## PC P-20:0

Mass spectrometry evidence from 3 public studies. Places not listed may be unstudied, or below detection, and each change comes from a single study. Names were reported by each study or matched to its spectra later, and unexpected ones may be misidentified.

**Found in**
• kidney (Mus musculus) | 1 study
• ear skin (Mus musculus) | 1 study
• mPDAC1 cells (Mus musculus) | 1 study
• pancreatic cancer cells (Mus musculus) | 1 study

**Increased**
• Spade vs wild type at 10 weeks [ear skin of mice at 10 weeks of age]: 2.6x (n=3)